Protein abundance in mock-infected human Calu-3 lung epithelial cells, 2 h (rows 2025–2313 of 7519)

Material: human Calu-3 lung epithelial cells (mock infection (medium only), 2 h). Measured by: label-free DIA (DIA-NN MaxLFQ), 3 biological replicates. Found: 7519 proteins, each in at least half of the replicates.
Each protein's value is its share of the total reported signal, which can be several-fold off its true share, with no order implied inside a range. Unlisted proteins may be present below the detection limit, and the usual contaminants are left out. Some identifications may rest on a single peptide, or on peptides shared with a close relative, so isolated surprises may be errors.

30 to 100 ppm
Acetoacetyl-CoA synthetase (AACS) [Q86V21]; Alanine--tRNA ligase, mitochondrial (AARS2) [Q5JTZ9]; 4-aminobutyrate aminotransferase, mitochondrial (ABAT) [P80404]; ATP-binding cassette sub-family F member 3 (ABCF3) [Q9NUQ8]; Abl interactor 1 (ABI1) [Q8IZP0]; Medium-chain acyl-CoA ligase ACSF2, mitochondrial (ACSF2) [Q96CM8]; Adhesion G-protein coupled receptor F1 (ADGRF1) [Q5T601]; ADP-ribosylhydrolase ARH3 (ADPRS) [Q9NX46]; N(4)-(beta-N-acetylglucosaminyl)-L-asparaginase (AGA) [P20933]; Arf-GAP domain and FG repeat-containing protein 1 (AGFG1) [P52594].
S-adenosylhomocysteine hydrolase-like protein 1 (AHCYL1) [O43865]; Aryl hydrocarbon receptor (AHR) [P35869]; A-kinase anchor protein 8 (AKAP8) [O43823]; Aflatoxin B1 aldehyde reductase member 2 (AKR7A2) [O43488]; Succinate-semialdehyde dehydrogenase, mitochondrial (ALDH5A1) [P51649]; Dol-P-Man:Man(5)GlcNAc(2)-PP-Dol alpha-1,3-mannosyltransferase (ALG3) [Q92685]; Dolichyl-phosphate beta-glucosyltransferase (ALG5) [Q9Y673]; Ankyrin repeat and KH domain-containing protein 1 (ANKHD1) [D6RHC4]; AP-1 complex subunit mu-1 (AP1M1) [Q9BXS5]; Methylthioribulose-1-phosphate dehydratase (APIP) [Q96GX9].
MICOS complex subunit MIC26 (APOO) [Q9BUR5]; Rho guanine nucleotide exchange factor 2 (ARHGEF2) [Q92974]; ADP-ribosylation factor-like protein 3 (ARL3) [P36405]; cAMP-regulated phosphoprotein 19 (ARPP19) [P56211]; Arylsulfatase A (ARSA) [P15289]; Ubiquitin-like-conjugating enzyme ATG3 (ATG3) [Q9NT62]; Copper transport protein ATOX1 (ATOX1) [O00244]; ATP synthase F(0) complex subunit k, mitochondrial (ATP5MK) [Q96IX5]; Beta-1,4-galactosyltransferase 1 (B4GALT1) [P15291]; BRO1 domain-containing protein BROX (BROX) [Q5VW32].
Glycoprotein-N-acetylgalactosamine 3-beta-galactosyltransferase 1 (C1GALT1) [Q9NS00]; Uncharacterized protein C1orf167 (C1orf167) [Q5SNV9]; Uncharacterized protein C6orf132 (C6orf132) [Q5T0Z8]; UPF0598 protein C8orf82 (C8orf82) [Q6P1X6]; Caspase-8 (CASP8) [Q14790]; Cell division cycle and apoptosis regulator protein 1 (CCAR1) [Q8IX12]; Coiled-coil domain-containing protein 124 (CCDC124) [Q96CT7]; Membrane cofactor protein (CD46) [P15529]; Translation initiation factor eIF2 assembly protein (CDC123) [O75794]; Ceramide synthase 2 (CERS2) [Q96G23].
Ceramide transfer protein (CERT1) [Q9Y5P4]; Craniofacial development protein 1 (CFDP1) [Q9UEE9]; Charged multivesicular body protein 5 (CHMP5) [Q9NZZ3]; Chondroitin sulfate synthase 2 (CHPF) [Q8IZ52]; Calcium and integrin-binding protein 1 (CIB1) [Q99828]; Claudin-3 (CLDN3) [O15551]; ATP-dependent Clp protease proteolytic subunit, mitochondrial (CLPP) [Q16740]; Clustered mitochondria protein homolog (CLUH) [I3L2B0]; CCR4-NOT transcription complex subunit 2 (CNOT2) [Q9NZN8]; COP9 signalosome complex subunit 2 (COPS2) [P61201].
COP9 signalosome complex subunit 6 (COPS6) [Q7L5N1]; NADPH-dependent 3-demethoxyubiquinone 3-hydroxylase, mitochondrial (COQ7) [Q99807]; Cytochrome c oxidase subunit 7C, mitochondrial (COX7C) [P15954]; Copine-3 (CPNE3) [O75131]; Oxygen-dependent coproporphyrinogen-III oxidase, mitochondrial (CPOX) [P36551]; Cleavage and polyadenylation specificity factor subunit 1 (CPSF1) [Q10570]; Catenin beta-1 (CTNNB1) [P35222]; CTP synthase 2 (CTPS2) [Q9NRF8]; Cullin-2 (CUL2) [Q13617]; C-X-C motif chemokine 5 (CXCL5) [P42830].
mRNA-decapping enzyme 1A (DCP1A) [Q9NPI6]; m7GpppX diphosphatase (DCPS) [Q96C86]; Dynactin subunit 1 (DCTN1) [Q14203]; Probable ATP-dependent RNA helicase DDX23 (DDX23) [Q9BUQ8]; ATP-dependent RNA helicase DDX24 (DDX24) [Q9GZR7]; ATP-dependent RNA helicase DDX42 (DDX42) [Q86XP3]; Dehydrogenase/reductase SDR family member 7 (DHRS7) [Q9Y394]; Pre-mRNA-splicing factor ATP-dependent RNA helicase DHX16 (DHX16) [O60231]; Disks large homolog 1 (DLG1) [Q12959]; Dipeptidyl peptidase 4 (DPP4) [P27487].
Protein dpy-30 homolog (DPY30) [Q9C005]; Developmentally-regulated GTP-binding protein 2 (DRG2) [P55039]; Dystonin (DST) [Q03001]; EH domain-containing protein 4 (EHD4) [Q9H223]; Eukaryotic translation initiation factor 1A, X-chromosomal (EIF1AX) [P47813]; Translation initiation factor eIF2B subunit beta (EIF2B2) [P49770]; Translation initiation factor eIF2B subunit gamma (EIF2B3) [Q9NR50]; Translation initiation factor eIF2B subunit epsilon (EIF2B5) [Q13144]; ER membrane protein complex subunit 3 (EMC3) [Q9P0I2]; ER membrane protein complex subunit 6 (EMC6) [Q9BV81].
Endonuclease domain-containing 1 protein (ENDOD1) [O94919]; Endoplasmic reticulum metallopeptidase 1 (ERMP1) [Q7Z2K6]; ESF1 homolog (ESF1) [Q9H501]; Exosome complex component MTR3 (EXOSC6) [Q5RKV6]; Protein FAM210A (FAM210A) [Q96ND0]; Protein FAM98B (FAM98B) [Q52LJ0]; Ketosamine-3-kinase (FN3KRP) [Q9HA64]; pre-rRNA 2'-O-ribose RNA methyltransferase FTSJ3 (FTSJ3) [Q8IY81]; Tissue alpha-L-fucosidase (FUCA1) [P04066]; Large ribosomal subunit protein mL64 (GADD45GIP1) [Q8TAE8].
Galactokinase (GALK1) [P51570]; N-acetylgalactosamine kinase (GALK2) [Q01415]; H/ACA ribonucleoprotein complex subunit 1 (GAR1) [Q9NY12]; Guanylate-binding protein 1 (GBP1) [P32455]; Glutamate--cysteine ligase regulatory subunit (GCLM) [P48507]; ARF GTPase-activating protein GIT2 (GIT2) [Q14161]; Glia maturation factor beta (GMFB) [P60983]; Guanine nucleotide-binding protein subunit alpha-11 (GNA11) [P29992]; Bifunctional UDP-N-acetylglucosamine 2-epimerase/N-acetylmannosamine kinase (GNE) [Q9Y223]; Guanine nucleotide-binding protein G(I)/G(S)/G(O) subunit gamma-12 (GNG12) [Q9UBI6].
Guanine nucleotide-binding protein-like 3 (GNL3) [Q9BVP2]; Golgi integral membrane protein 4 (GOLIM4) [O00461]; Golgi phosphoprotein 3 (GOLPH3) [Q9H4A6]; G-patch domain and KOW motifs-containing protein (GPKOW) [Q92917]; Progranulin (GRN) [P28799]; Glutamate-rich WD repeat-containing protein 1 (GRWD1) [Q9BQ67]; General transcription factor IIF subunit 2 (GTF2F2) [P13984]; Glycogen [starch] synthase, muscle (GYS1) [P13807]; Very-long-chain (3R)-3-hydroxyacyl-CoA dehydratase 2 (HACD2) [Q6Y1H2]; Hepatoma-derived growth factor-related protein 2 (HDGFL2) [Q7Z4V5].
Protein HGH1 homolog (HGH1) [Q9BTY7]; Hepatocyte growth factor-regulated tyrosine kinase substrate (HGS) [O14964]; Hydroxymethylglutaryl-CoA lyase, mitochondrial (HMGCL) [P35914]; HCLS1-binding protein 3 (HS1BP3) [Q53T59]; Heparan sulfate 2-O-sulfotransferase 1 (HS2ST1) [Q7LGA3]; Estradiol 17-beta-dehydrogenase 11 (HSD17B11) [Q8NBQ5]; 3-keto-steroid reductase/17-beta-hydroxysteroid dehydrogenase 7 (HSD17B7) [P56937]; Heat shock factor protein 1 (HSF1) [Q00613]; Heat shock 70 kDa protein 4L (HSPA4L) [O95757]; Immunoglobulin-binding protein 1 (IGBP1) [P78318].
Protein Red (IK) [Q13123]; Interleukin-1 receptor antagonist protein (IL1RN) [P18510]; Iron-responsive element-binding protein 2 (IREB2) [P48200]; Bifunctional arginine demethylase and lysyl-hydroxylase JMJD6 (JMJD6) [Q6NYC1]; Lysine-specific demethylase 3B (KDM3B) [Q7LBC6]; 3-ketodihydrosphingosine reductase (KDSR) [Q06136]; Kinesin heavy chain isoform 5A (KIF5A) [Q12840]; Kinesin light chain 4 (KLC4) [Q9NSK0]; Ragulator complex protein LAMTOR1 (LAMTOR1) [Q6IAA8]; La-related protein 4B (LARP4B) [H0Y4V9].
Lysocardiolipin acyltransferase 1 (LCLAT1) [Q6UWP7]; Inner nuclear membrane protein Man1 (LEMD3) [Q9Y2U8]; Galectin-9 (LGALS9) [O00182]; Protein LLP homolog (LLPH) [Q9BRT6]; Lipase maturation factor 2 (LMF2) [Q9BU23]; Large subunit GTPase 1 homolog (LSG1) [Q9H089]; Protein LSM14 homolog A (LSM14A) [Q8ND56]; Lanosterol synthase (LSS) [P48449]; Leucine zipper protein 1 (LUZP1) [Q86V48]; Cell growth-regulating nucleolar protein (LYAR) [Q9NX58].
Protein LZIC (LZIC) [Q8WZA0]; Cation-dependent mannose-6-phosphate receptor (M6PR) [P20645]; ADP-ribose glycohydrolase MACROD1 (MACROD1) [Q9BQ69]; Protein MAK16 homolog (MAK16) [Q9BXY0]; Mitochondrial antiviral-signaling protein (MAVS) [Q7Z434]; Myelin basic protein (MBP) [P02686]; Multiple coagulation factor deficiency protein 2 (MCFD2) [Q8NI22]; Methionine aminopeptidase 2 (METAP2) [P50579]; Major facilitator superfamily domain-containing protein 10 (MFSD10) [Q14728]; Monoglyceride lipase (MGLL) [Q99685].
Melanoma inhibitory activity protein 2 (MIA2) [Q96PC5]; Calcium uptake protein 1, mitochondrial (MICU1) [Q9BPX6]; Large ribosomal subunit protein uL1m (MRPL1) [Q9BYD6]; Large ribosomal subunit protein uL2m (MRPL2) [Q5T653]; Large ribosomal subunit protein mL41 (MRPL41) [Q8IXM3]; Large ribosomal subunit protein mL44 (MRPL44) [Q9H9J2]; Small ribosomal subunit protein uS15m (MRPS15) [P82914]; Small ribosomal subunit protein mS40 (MRPS18B) [Q9Y676]; Small ribosomal subunit protein mS23 (MRPS23) [Q9Y3D9]; DNA mismatch repair protein Msh6 (MSH6) [P52701].
Cytochrome b (MT-CYB) [P00156]; Mitochondrial fission process protein 1 (MTFP1) [Q9UDX5]; Microtubule-associated tumor suppressor 1 (MTUS1) [Q9ULD2]; Metaxin-2 (MTX2) [O75431]; Unconventional myosin-Vb (MYO5B) [Q9ULV0]; Unconventional myosin-IXb (MYO9B) [Q13459]; N-alpha-acetyltransferase 50 (NAA50) [Q9GZZ1]; Nuclear cap-binding protein subunit 1 (NCBP1) [Q09161]; NADH dehydrogenase [ubiquinone] 1 alpha subcomplex subunit 11 (NDUFA11) [Q86Y39]; NADH dehydrogenase [ubiquinone] 1 alpha subcomplex subunit 3 (NDUFA3) [O95167].
NADH dehydrogenase [ubiquinone] 1 alpha subcomplex subunit 5 (NDUFA5) [Q16718]; NADH dehydrogenase [ubiquinone] 1 alpha subcomplex assembly factor 4 (NDUFAF4) [Q9P032]; NADH dehydrogenase [ubiquinone] 1 beta subcomplex subunit 8, mitochondrial (NDUFB8) [O95169]; NADH dehydrogenase [ubiquinone] 1 subunit C2 (NDUFC2) [O95298]; Nectin-2 (NECTIN2) [Q92692]; E3 ubiquitin-protein ligase NEDD4 (NEDD4) [P46934]; Negative elongation factor E (NELFE) [P18615]; Neudesin (NENF) [Q9UMX5]; H/ACA ribonucleoprotein complex subunit 2 (NHP2) [Q9NX24]; Protein Niban 1 (NIBAN1) [Q9BZQ8].
60S ribosomal export protein NMD3 (NMD3) [Q96D46]; Nucleolar complex protein 3 homolog (NOC3L) [Q8WTT2]; Nardilysin (NRDC) [O43847]; 5'(3')-deoxyribonucleotidase, cytosolic type (NT5C) [Q8TCD5]; Cancer-related nucleoside-triphosphatase (NTPCR) [Q9BSD7]; Diphosphoinositol polyphosphate phosphohydrolase 1 (NUDT3) [O95989]; Protein numb homolog (NUMB) [P49757]; Nuclear pore complex protein Nup153 (NUP153) [P49790]; 2'-5'-oligoadenylate synthase-like protein (OASL) [Q15646]; Opioid growth factor receptor (OGFR) [Q9NZT2].
UDP-N-acetylglucosamine--peptide N-acetylglucosaminyltransferase 110 kDa subunit (OGT) [O15294]; Protein OS-9 (OS9) [Q13438]; Oxysterol-binding protein-related protein 8 (OSBPL8) [Q9BZF1]; tRNA N6-adenosine threonylcarbamoyltransferase (OSGEP) [Q9NPF4]; RNA polymerase II-associated factor 1 homolog (PAF1) [Q8N7H5]; Lymphokine-activated killer T-cell-originated protein kinase (PBK) [Q96KB5]; Choline-phosphate cytidylyltransferase A (PCYT1A) [P49585]; 2',5'-phosphodiesterase 12 (PDE12) [Q6L8Q7]; Myomegalin (PDE4DIP) [Q5VU43]; Protein disulfide-isomerase A5 (PDIA5) [Q14554].
Peflin (PEF1) [Q9UBV8]; Phosphoribosylformylglycinamidine synthase (PFAS) [O15067]; GPI-anchor transamidase component PIGT (PIGT) [Q969N2]; Phosphoinositide 3-kinase adapter protein 1 (PIK3AP1) [Q6ZUJ8]; Serine/threonine-protein kinase N2 (PKN2) [Q16513]; Putative phospholipase B-like 2 (PLBD2) [Q8NHP8]; Protein O-glucosyltransferase 3 (POGLUT3) [Q7Z4H8]; Protein phosphatase 1B (PPM1B) [O75688]; Protein kinase C alpha type (PRKCA) [P17252]; Phosphoribosyl pyrophosphate synthase-associated protein 2 (PRPSAP2) [O60256].
Protein PRRC2A (PRRC2A) [P48634]; Tyrosine-protein phosphatase non-receptor type 23 (PTPN23) [Q9H3S7]; Pseudouridine-5'-phosphatase (PUDP) [Q08623]; Queuine tRNA-ribosyltransferase catalytic subunit 1 (QTRT1) [Q9BXR0]; Ras-related protein Rab-8B (RAB8B) [Q92930]; Ras-related protein Rab-9A (RAB9A) [P51151]; Prenylated Rab acceptor protein 1 (RABAC1) [Q9UI14]; Double-strand-break repair protein rad21 homolog (RAD21) [O60216]; Ras-related protein Rap-1A (RAP1A) [P62834]; Ras-associated and pleckstrin homology domains-containing protein 1 (RAPH1) [Q70E73].
Ribonucleoprotein PTB-binding 1 (RAVER1) [A0A087WZ13]; Transcription factor p65 (RELA) [Q04206]; DNA repair protein REV1 (REV1) [Q9UBZ9]; Rho-related GTP-binding protein RhoC (RHOC) [P08134]; Mitochondrial Rho GTPase 2 (RHOT2) [Q8IXI1]; Chaperone Ric-8A (RIC8A) [Q9NPQ8]; Ribosome production factor 2 homolog (RPF2) [Q9H7B2]; Ribosomal protein uL24-like (RPL26L1) [Q9UNX3]; Large ribosomal subunit protein eL43 (RPL37A) [P61513]; Regulation of nuclear pre-mRNA domain-containing protein 1A (RPRD1A) [Q96P16].
Ribosomal protein S6 kinase alpha-3 (RPS6KA3) [P51812]; Ribonucleoside-diphosphate reductase subunit M2 (RRM2) [P31350]; U3 small nucleolar RNA-interacting protein 2 (RRP9) [O43818]; Arginine/serine-rich coiled-coil protein 2 (RSRC2) [Q7L4I2]; RUS family member 1 (RUSF1) [Q96GQ5]; Scaffold attachment factor B1 (SAFB) [Q15424]; Syndecan-1 (SDC1) [P18827]; Protein SEC13 homolog (SEC13) [P55735]; Protein transport protein Sec23B (SEC23B) [Q15437]; Selenide, water dikinase 2 (SEPHS2) [Q99611].
Pigment epithelium-derived factor (SERPINF1) [P36955]; Endophilin-A2 (SH3GL1) [Q99961]; NAD-dependent protein deacetylase sirtuin-2 (SIRT2) [Q8IXJ6]; Superkiller complex protein 3 (SKIC3) [Q6PGP7]; Zinc transporter 7 (SLC30A7) [Q8NEW0]; Acetyl-coenzyme A transporter 1 (SLC33A1) [O00400]; Choline transporter-like protein 4 (SLC44A4) [Q53GD3]; Structural maintenance of chromosomes protein 3 (SMC3) [Q9UQE7]; U2 small nuclear ribonucleoprotein B'' (SNRPB2) [P08579]; Transcription factor SOX-9 (SOX9) [P48436].
Serine palmitoyltransferase 2 (SPTLC2) [O15270]; Splicing regulatory glutamine/lysine-rich protein 1 (SREK1) [Q8WXA9]; Signal recognition particle 9 kDa protein (SRP9) [P49458]; Signal recognition particle receptor subunit alpha (SRPRA) [P08240]; Serine/arginine repetitive matrix protein 1 (SRRM1) [Q8IYB3]; Signal transducer and activator of transcription 2 (STAT2) [P52630]; Transcription elongation factor SPT4 (SUPT4H1) [P63272]; Transcription elongation factor SPT5 (SUPT5H) [O00267]; Supervillin (SVIL) [O95425]; Symplekin (SYMPK) [Q92797].
Synaptojanin-2 (SYNJ2) [O15056]; Antigen peptide transporter 1 (TAP1) [Q03518]; Deoxyribonuclease TATDN1 (TATDN1) [Q6P1N9]; Nucleolysin TIAR (TIAL1) [Q01085]; Transmembrane 9 superfamily member 2 (TM9SF2) [Q99805]; Transmembrane protein 41B (TMEM41B) [Q5BJD5]; Thioredoxin-related transmembrane protein 2 (TMX2) [Q9Y320]; Transportin-3 (TNPO3) [Q9Y5L0]; Trafficking protein particle complex subunit 3 (TRAPPC3) [O43617]; Tripartite motif-containing protein 3 (TRIM3) [O75382].
Pre-rRNA-processing protein TSR1 homolog (TSR1) [Q2NL82]; Alpha-taxilin (TXLNA) [P40222]; Ubiquitin-associated domain-containing protein 2 (UBAC2) [Q8NBM4]; Ubiquitin-conjugating enzyme E2 H (UBE2H) [P62256]; Protein unc-45 homolog A (UNC45A) [Q9H3U1]; Uroporphyrinogen decarboxylase (UROD) [P06132]; Ubiquitin carboxyl-terminal hydrolase 39 (USP39) [Q53GS9]; Vacuolar protein sorting-associated protein 28 homolog (VPS28) [Q9UK41]; WASH complex subunit 4 (WASHC4) [Q2M389]; Actin nucleation-promoting factor WASL (WASL) [O00401].
WW domain-binding protein 11 (WBP11) [Q9Y2W2]; WD repeat-containing protein 82 (WDR82) [Q6UXN9]; Wolframin (WFS1) [O76024]; DNA repair protein XRCC4 (XRCC4) [Q13426]; Transcriptional coactivator YAP1 (YAP1) [P46937]; YTH domain-containing family protein 3 (YTHDF3) [Q7Z739]; Zinc finger protein-like 1 (ZFPL1) [O95159]; Zinc finger protein 185 (ZNF185) [O15231]; Zinc finger Ran-binding domain-containing protein 2 (ZRANB2) [O95218].